## PF3D7_0719900 Trs120/TRAPPC9 first Ig-like domain-containing protein, Plasmodium falciparum

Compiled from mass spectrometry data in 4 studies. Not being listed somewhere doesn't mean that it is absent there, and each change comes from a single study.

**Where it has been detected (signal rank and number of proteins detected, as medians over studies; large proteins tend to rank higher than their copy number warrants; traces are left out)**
  cultured cells; #1800 of 3800 (2 studies, 1800 to 1900)
  gametocytes; #2100 of 4300 (1 study)
  asexual blood stage (Plasmodium falciparum with Homo sapiens); #2800 of 5900 (1 study)

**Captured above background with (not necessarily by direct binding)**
  streptavidin pull-downs from schizont-stage Plasmodium falciparum NF54 parasites cultured in human erythrocytes; PfSAMS-GFP-BirA pull-down vs wild-type NF54 control pull-down: quantified only in PfSAMS BioID (n=3)